# Cricetulus griseus I79_024482 (Glutaredoxin-3) [G3IKS9]

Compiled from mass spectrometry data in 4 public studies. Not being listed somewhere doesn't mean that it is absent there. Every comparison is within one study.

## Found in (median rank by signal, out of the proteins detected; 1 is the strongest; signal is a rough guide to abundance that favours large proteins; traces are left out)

• CHO-K1 cells — #530 of 4400 (3 studies, 520 to 810)
• CHO-K1GS cells — #1800 of 4700 (1 study)

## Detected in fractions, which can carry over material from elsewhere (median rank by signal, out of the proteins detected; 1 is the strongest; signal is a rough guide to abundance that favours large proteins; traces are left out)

• CHO cells, subcellular fractions pooled — #980 of 4600 (1 study)